# 3-Hydroxyoctadecanoic acid

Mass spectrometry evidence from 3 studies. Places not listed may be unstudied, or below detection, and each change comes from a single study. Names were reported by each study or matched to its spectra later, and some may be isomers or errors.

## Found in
mother bulb (Corydalis yanhusuo) [1 study]
son bulb (Corydalis yanhusuo) [1 study]
fruit (Eriobotrya japonica) [1 study]
fruit (Prunus armeniaca) [1 study]